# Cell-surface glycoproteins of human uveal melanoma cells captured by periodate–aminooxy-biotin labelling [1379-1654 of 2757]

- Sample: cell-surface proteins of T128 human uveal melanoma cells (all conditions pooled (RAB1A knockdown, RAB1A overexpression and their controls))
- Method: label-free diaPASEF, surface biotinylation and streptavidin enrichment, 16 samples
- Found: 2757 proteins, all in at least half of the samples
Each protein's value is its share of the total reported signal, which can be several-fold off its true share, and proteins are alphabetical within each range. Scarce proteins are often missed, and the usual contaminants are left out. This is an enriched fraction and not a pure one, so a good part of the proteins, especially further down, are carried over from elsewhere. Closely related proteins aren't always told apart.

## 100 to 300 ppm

| gene | protein |
| --- | --- |
| CNN3 | Calponin-3 |
| EHD1 | EH domain-containing protein 1 |
| GNL1 | Guanine nucleotide-binding protein-like 1 |
| MTA2 | Metastasis-associated protein MTA2 |
| RNF150 | RING finger protein 150 |
| SLC20A2 | Sodium-dependent phosphate transporter 2 |
| TMEM67 | Meckelin |
| UAP1 | UDP-N-acetylhexosamine pyrophosphorylase |
| USP7 | Ubiquitin carboxyl-terminal hydrolase 7 |
| XIAP | E3 ubiquitin-protein ligase XIAP |

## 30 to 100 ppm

| gene name | protein |
| --- | --- |
| ABCB7 | Iron-sulfur clusters transporter ABCB7, mitochondrial |
| ABCF3 | ATP-binding cassette sub-family F member 3 |
| ACIN1 | Apoptotic chromatin condensation inducer in the nucleus |
| ACVR1B | Activin receptor type-1B |
| ADD1 | Alpha-adducin |
| ADGRA3 | Adhesion G protein-coupled receptor A3 |
| ALDH16A1 | Aldehyde dehydrogenase family 16 member A1 |
| ALDH6A1 | Methylmalonate-semialdehyde/malonate-semialdehyde dehydrogenase [acylating], mitochondrial |
| ALDH7A1 | Alpha-aminoadipic semialdehyde dehydrogenase |
| AMOT | Angiomotin |
| ANKFY1 | Rabankyrin-5 |
| ANKRD17 | Ankyrin repeat domain-containing protein 17 |
| ANKRD28 | Serine/threonine-protein phosphatase 6 regulatory ankyrin repeat subunit A |
| AP3D1 | AP-3 complex subunit delta-1 |
| ARAF | Serine/threonine-protein kinase A-Raf |
| ARF6 | ADP-ribosylation factor 6 |
| ARIH2 | E3 ubiquitin-protein ligase ARIH2 |
| ARL6IP4 | ADP-ribosylation factor-like protein 6-interacting protein 4 |
| ATP2B1 | Plasma membrane calcium-transporting ATPase 1 |
| ATP6V0A2 | V-type proton ATPase 116 kDa subunit a 2 |
| ATP6V1H | V-type proton ATPase subunit H |
| BACE2 | Beta-secretase 2 |
| BLVRA | Biliverdin reductase A |
| BPNT1 | 3'(2'),5'-bisphosphate nucleotidase 1 |
| BRD2 | Bromodomain-containing protein 2 |
| BRD4 | Bromodomain-containing protein 4 |
| BZW1 | eIF5-mimic protein 2 |
| C1orf159 | Uncharacterized protein C1orf159 |
| C4A/C4B | Complement C4-A |
| CAMK2D | Calcium/calmodulin-dependent protein kinase type II subunit delta |
| CAPN2 | Calpain-2 catalytic subunit |
| CAPZA1 | F-actin-capping protein subunit alpha-1 |
| CCDC51 | Mitochondrial potassium channel |
| CCZ1B/CCZ1 | Vacuolar fusion protein CCZ1 homolog B |
| CDC23 | Cell division cycle protein 23 homolog |
| CDC27 | Cell division cycle protein 27 homolog |
| CDC45 | Cell division control protein 45 homolog |
| CDH1 | Cadherin-1 |
| CDK11B | Cyclin-dependent kinase 11B |
| CDK9 | Cyclin-dependent kinase 9 |
| CIP2A | Protein CIP2A |
| CLASP2 | CLIP-associating protein 2 |
| CNNM1 | Metal transporter CNNM1 |
| CNP | 2',3'-cyclic-nucleotide 3'-phosphodiesterase |
| COPS2 | COP9 signalosome complex subunit 2 |
| COPS3 | COP9 signalosome complex subunit 3 |
| CR2 | Complement receptor type 2 |
| CSNK2A2 | Casein kinase II subunit alpha' |
| CTNND1 | Catenin delta-1 |
| CTPS2 | CTP synthase 2 |
| CTR9 | RNA polymerase-associated protein CTR9 homolog |
| CTU1 | Cytoplasmic tRNA 2-thiolation protein 1 |
| CUL2 | Cullin-2 |
| CUL5 | Cullin-5 |
| CWF19L1 | CWF19-like protein 1 |
| CYC1 | Cytochrome c1, heme protein, mitochondrial |
| DCTN4 | Dynactin subunit 4 |
| DCUN1D5 | DCN1-like protein 5 |
| DCXR | L-xylulose reductase |
| DDR1 | Epithelial discoidin domain-containing receptor 1 |
| DDX21 | Nucleolar RNA helicase 2 |
| DDX54 | ATP-dependent RNA helicase DDX54 |
| DENR | Density-regulated protein |
| DERA | Deoxyribose-phosphate aldolase |
| DLAT | Dihydrolipoyllysine-residue acetyltransferase component of pyruvate dehydrogenase complex, mitochondrial |
| DNAJA2 | DnaJ homolog subfamily A member 2 |
| DNAJC11 | DnaJ homolog subfamily C member 11 |
| DNAJC2 | DnaJ homolog subfamily C member 2 |
| DPYSL5 | Dihydropyrimidinase-related protein 5 |
| DSC2 | Desmocollin-2 |
| DUSP3 | Dual specificity protein phosphatase 3 |
| DUT | Deoxyuridine 5'-triphosphate nucleotidohydrolase, mitochondrial |
| DYNC2H1 | Cytoplasmic dynein 2 heavy chain 1 |
| ECHDC1 | Ethylmalonyl-CoA decarboxylase |
| ECHS1 | Enoyl-CoA hydratase, mitochondrial |
| EDC4 | Enhancer of mRNA-decapping protein 4 |
| EHD4 | EH domain-containing protein 4 |
| EIF6 | Eukaryotic translation initiation factor 6 |
| ELFN2 | Protein phosphatase 1 regulatory subunit 29 |
| ELP3 | Elongator complex protein 3 |
| EMC4 | ER membrane protein complex subunit 4 |
| EPB41L2 | Band 4.1-like protein 2 |
| EPHB1 | Ephrin type-B receptor 1 |
| ESYT2 | Extended synaptotagmin-2 |
| EXOC5 | Exocyst complex component 5 |
| EXOC7 | Exocyst complex component 7 |
| FAM171B | Protein FAM171B |
| FAM234B | Protein FAM234B |
| FANCD2 | Fanconi anemia group D2 protein |
| FAS | Tumor necrosis factor receptor superfamily member 6 |
| FASTKD5 | FAST kinase domain-containing protein 5, mitochondrial |
| FBXO22 | F-box only protein 22 |
| FERMT2 | Fermitin family homolog 2 |
| FLII | Protein flightless-1 homolog |
| FNDC3A | Fibronectin type-III domain-containing protein 3A |
| FOXK1 | Forkhead box protein K1 |
| FRAS1 | Extracellular matrix organizing protein FRAS1 |
| FUBP3 | Far upstream element-binding protein 3 |
| GALNT1 | Polypeptide N-acetylgalactosaminyltransferase 1 |
| GGCT | Gamma-glutamylcyclotransferase |
| GIT1 | ARF GTPase-activating protein GIT1 |
| GLG1 | Golgi apparatus protein 1 |
| GNA11 | Guanine nucleotide-binding protein subunit alpha-11 |
| GPD1L | Glycerol-3-phosphate dehydrogenase 1-like protein |
| GRID1 | Glutamate receptor ionotropic, delta-1 |
| GTF3C1 | General transcription factor 3C polypeptide 1 |
| GTPBP4 | GTP-binding protein 4 |
| HEATR1 | HEAT repeat-containing protein 1 |
| HEATR3 | HEAT repeat-containing protein 3 |
| HIRIP3 | HIRA-interacting protein 3 |
| HK2 | Hexokinase-2 |
| HMGB1 | High mobility group protein B1 |
| HMGCS1 | Hydroxymethylglutaryl-CoA synthase, cytoplasmic |
| HSD17B11 | Estradiol 17-beta-dehydrogenase 11 |
| HTT | Huntingtin |
| HYOU1 | Hypoxia up-regulated protein 1 |
| IDH3G | Isocitrate dehydrogenase [NAD] subunit gamma, mitochondrial |
| IGF2BP3 | Insulin-like growth factor 2 mRNA-binding protein 3 |
| IL18R1 | Interleukin-18 receptor 1 |
| IPO8 | Importin-8 |
| ISYNA1 | Inositol-3-phosphate synthase 1 |
| ITGA4 | Integrin alpha-4 |
| JAM2 | Junctional adhesion molecule B |
| KIF1A | Kinesin-like protein KIF1A |
| KIF2A | Kinesin-like protein KIF2A |
| KIF5B | Kinesin-1 heavy chain |
| LANCL2 | LanC-like protein 2 |
| LGR4 | Leucine-rich repeat-containing G-protein coupled receptor 4 |
| LIMS1 | LIM and senescent cell antigen-like-containing domain protein 1 |
| LRBA | Lipopolysaccharide-responsive and beige-like anchor protein |
| LRP4 | Low-density lipoprotein receptor-related protein 4 |
| MAGT1 | Dolichyl-diphosphooligosaccharide--protein glycosyltransferase subunit MAGT1 |
| MAP2K1 | Dual specificity mitogen-activated protein kinase kinase 1 |
| MAPK9 | Mitogen-activated protein kinase 9 |
| MATR3 | Matrin-3 |
| MFAP3L | Microfibrillar-associated protein 3-like |
| MGST3 | Glutathione S-transferase 3, mitochondrial |
| MMS19 | MMS19 nucleotide excision repair protein homolog |
| MON2 | Protein MON2 homolog |
| MRPL15 | Large ribosomal subunit protein uL15m |
| MRPL19 | Large ribosomal subunit protein bL19m |
| MRPL22 | Large ribosomal subunit protein uL22m |
| MRPL53 | Large ribosomal subunit protein mL53 |
| MRPS34 | Small ribosomal subunit protein mS34 |
| MSRB2 | Methionine-R-sulfoxide reductase B2, mitochondrial |
| MTX2 | Metaxin-2 |
| MYH10 | Myosin-10 |
| MYL12B/MYL12A | Myosin regulatory light chain 12B |
| MYL6B | Myosin light chain 6B |
| NAA10 | N-alpha-acetyltransferase 10 |
| NAA30 | N-alpha-acetyltransferase 30 |
| NAALAD2 | N-acetylated-alpha-linked acidic dipeptidase 2 |
| NARS2 | Asparaginyl-tRNA synthetase |
| NCLN | BOS complex subunit NCLN |
| NDC1 | Nucleoporin NDC1 |
| NFS1 | Cysteine desulfurase |
| NGFR | Tumor necrosis factor receptor superfamily member 16 |
| NLGN1 | Neuroligin-1 |
| NMD3 | 60S ribosomal export protein NMD3 |
| NRDC | Nardilysin |
| NRXN1 | Neurexin-1 |
| NT5DC1 | 5'-nucleotidase domain-containing protein 1 |
| NUP214 | Nuclear pore complex protein Nup214 |
| OCLN | Occludin |
| OCRL | Inositol polyphosphate 5-phosphatase OCRL |
| OSBPL11 | Oxysterol-binding protein-related protein 11 |
| PAFAH1B3 | Platelet-activating factor acetylhydrolase IB subunit alpha1 |
| PCK2 | Phosphoenolpyruvate carboxykinase [GTP], mitochondrial |
| PDIA4 | Protein disulfide-isomerase A4 |
| PDLIM7 | PDZ and LIM domain protein 7 |
| PIGU | GPI-anchor transamidase component PIGU |
| PNO1 | RNA-binding protein PNO1 |
| POLA2 | DNA polymerase alpha subunit B |
| POLR1C | DNA-directed RNA polymerases I and III subunit RPAC1 |
| POLR2B | DNA-directed RNA polymerase II subunit RPB2 |
| POLR3E | DNA-directed RNA polymerase III subunit RPC5 |
| POLRMT | DNA-directed RNA polymerase, mitochondrial |
| PPID | Peptidyl-prolyl cis-trans isomerase D |
| PPIG | Peptidyl-prolyl cis-trans isomerase G |
| PPP3CA | Protein phosphatase 3 catalytic subunit alpha |
| PPP6C | Serine/threonine-protein phosphatase 6 catalytic subunit |
| PRDX5 | Peroxiredoxin-5, mitochondrial |
| PRKCD | Protein kinase C delta type |
| PRPF19 | Pre-mRNA-processing factor 19 |
| PRPF4 | U4/U6 small nuclear ribonucleoprotein Prp4 |
| PTCD3 | Small ribosomal subunit protein mS39 |
| PTPRM | Receptor-type tyrosine-protein phosphatase mu |
| QTRT2 | Queuine tRNA-ribosyltransferase accessory subunit 2 |
| RAB2A | Ras-related protein Rab-2A |
| RAB3GAP2 | Rab3 GTPase-activating protein non-catalytic subunit |
| RABGGTA | Geranylgeranyl transferase type-2 subunit alpha |
| RABGGTB | Geranylgeranyl transferase type-2 subunit beta |
| RAD50 | DNA repair protein RAD50 |
| RBM12 | RNA-binding protein 12 |
| RFC4 | Replication factor C subunit 4 |
| RIOK1 | Serine/threonine-protein kinase RIO1 |
| RPL35A | Large ribosomal subunit protein eL33 |
| RPP30 | Ribonuclease P protein subunit p30 |
| RPP38 | Ribonuclease P protein subunit p38 |
| RUFY1 | RUN and FYVE domain-containing protein 1 |
| RYK | Tyrosine-protein kinase RYK |
| SAMM50 | Sorting and assembly machinery component 50 homolog |
| SARS1 | Serine--tRNA ligase, cytoplasmic |
| SART3 | Spliceosome associated factor 3, U4/U6 recycling protein |
| SCFD1 | Sec1 family domain-containing protein 1 |
| SCP2 | Sterol carrier protein 2 |
| SCRIB | Protein scribble homolog |
| SCYL1 | N-terminal kinase-like protein |
| SEC24A | Protein transport protein Sec24A |
| SEC31A | Protein transport protein Sec31A |
| SEC62 | Translocation protein SEC62 |
| SEMA4C | Semaphorin-4C |
| SEPTIN2 | Septin-2 |
| SF3A3 | Splicing factor 3A subunit 3 |
| SF3B6 | Splicing factor 3B subunit 6 |
| SFXN4 | Sideroflexin-4 |
| SKP2 | S-phase kinase-associated protein 2 |
| SLC25A24 | Mitochondrial adenyl nucleotide antiporter SLC25A24 |
| SLC8A1 | Sodium/calcium exchanger 1 |
| SMG8 | Nonsense-mediated mRNA decay factor SMG8 |
| SNX2 | Sorting nexin-2 |
| SORL1 | Sortilin-related receptor |
| SPG21 | Maspardin |
| SRP54 | Signal recognition particle subunit SRP54 |
| SRRM1 | Serine/arginine repetitive matrix protein 1 |
| SRSF9 | Serine/arginine-rich splicing factor 9 |
| STAG2 | Cohesin subunit SA-2 |
| STAT1 | Signal transducer and activator of transcription 1-alpha/beta |
| STK4 | Serine/threonine-protein kinase 4 |
| STOML2 | Stomatin-like protein 2, mitochondrial |
| SYNCRIP | Heterogeneous nuclear ribonucleoprotein Q |
| TBC1D15 | TBC1 domain family member 15 |
| TBCD | Tubulin-specific chaperone D |
| TENM4 | Teneurin-4 |
| TES | Testin |
| THUMPD3 | tRNA (guanine(6)-N(2))-methyltransferase THUMP3 |
| TIPRL | TIP41-like protein |
| TMEM177 | Transmembrane protein 177 |
| TMEM184B | Transmembrane protein 184B |
| TMEM51 | Transmembrane protein 51 |
| TMEM87A | Transmembrane protein 87A |
| TMEM9 | Proton-transporting V-type ATPase complex assembly regulator TMEM9 |
| TMX2 | Thioredoxin-related transmembrane protein 2 |
| TOMM34 | Mitochondrial import receptor subunit TOM34 |
| TOP2A | DNA topoisomerase 2-alpha |
| TPI1 | Triosephosphate isomerase |
| TRPM4 | Transient receptor potential cation channel subfamily M member 4 |
| TSN | Translin |
| TSR1 | Pre-rRNA-processing protein TSR1 homolog |
| TTYH2 | Protein tweety homolog 2 |
| UBAP2 | Ubiquitin-associated protein 2 |
| UBIAD1 | UbiA prenyltransferase domain-containing protein 1 |
| UBR5 | E3 ubiquitin-protein ligase UBR5 |
| UNC5C | Netrin receptor UNC5C |
| USP39 | Ubiquitin carboxyl-terminal hydrolase 39 |
| VCP | Transitional endoplasmic reticulum ATPase |
| WDR45B | WD repeat domain phosphoinositide-interacting protein 3 |
| WDR73 | Integrator complex assembly factor WDR73 |
| XPO6 | Exportin-6 |
| XRN1 | 5'-3' exoribonuclease 1 |
| YIPF1 | Protein YIPF1 |
| YWHAB | 14-3-3 protein beta/alpha |
| YWHAH | 14-3-3 protein eta |
| ZNF579 | Zinc finger protein 579 |
| ZNHIT2 | Zinc finger HIT domain-containing protein 2 |
| ZW10 | Centromere/kinetochore protein zw10 homolog |